## Lipids of whole mouse lung one day after influenza A (H3N2) infection versus uninfected lung, positive-mode lipidomics

Wild-type C57BL/6 mice were infected through the nose with the laboratory influenza A strain X31 (H3N2), and whole lungs were collected one day later. Uninfected mice served as controls. Lipids were extracted from the freeze-dried lungs and quantified against added internal standards by reversed-phase LC-MS in positive ion mode.

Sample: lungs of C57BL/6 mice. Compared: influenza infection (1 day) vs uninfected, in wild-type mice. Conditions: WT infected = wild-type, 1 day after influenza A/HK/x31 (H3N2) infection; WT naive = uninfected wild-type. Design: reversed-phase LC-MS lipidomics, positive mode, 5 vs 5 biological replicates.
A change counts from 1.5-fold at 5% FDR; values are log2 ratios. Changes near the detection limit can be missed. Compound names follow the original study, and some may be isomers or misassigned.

Of 379 compounds compared, 5 were higher and 1 lower in “WT infected” than in “WT naive”.

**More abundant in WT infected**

| Molecule | Log2 fold change | Replicates agreeing | q |
| --- | --- | --- | --- |
| PC O-38:5 | +0.9 | 5/5 | 0.03 |
| LPC 22:4 | +0.7 | 5/5 | 0.009 |
| PC O-36:4 | +0.7 | 5/5 | 0.04 |
| LPC 20:5 | +0.6 | 5/5 | 0.02 |
| LPC 18:1 | +0.6 | 5/5 | 0.009 |

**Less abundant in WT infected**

| Compound | Log2 fold change | Replicates agreeing | q |
| --- | --- | --- | --- |
| MG 18:1 | -1.1 | 5/5 | 0.009 |

All of the lipids that rose are lysophosphatidylcholines with polyunsaturated or monounsaturated chains or ether-linked phosphatidylcholines such as PC O-38:5; the lysophosphatidylcholine rise fits early phospholipase activity. Monoacylglycerol 18:1, an oleate-containing glyceride, fell. Whole lungs contain blood and airway cells, so some of the shift may come from changes in cell make-up rather than from the lung cells themselves.